## ZMO1457 (Lysosomal dipeptide transporter MFSD1), Zymomonas mobilis

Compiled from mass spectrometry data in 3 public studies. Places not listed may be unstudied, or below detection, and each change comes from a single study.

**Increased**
* Zymomonas mobilis ZM4 cultures in minimal glucose medium | oxygen exposure for 120 min vs anaerobic time zero | 1.7-fold (n=3)
* cell pellets of Zymomonas mobilis ZM4 expressing Caulobacter crescentus glycosyl hydrolase GH3 | sucrose-adapted growth vs glucose growth | 1.6-fold (n=3)
* Zymomonas mobilis ZM4 cultures grown anaerobically | 50% hydrolysate vs minimal medium | 4.2-fold (n=3)
* Zymomonas mobilis ZM4 cultures grown anaerobically | 100% hydrolysate vs minimal medium | 3.5-fold (n=3)

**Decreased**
* cell pellets of Zymomonas mobilis ZM4 expressing Caulobacter crescentus glycosyl hydrolase GH3 | cellobiose-adapted growth vs glucose growth | 1.8-fold (n=3)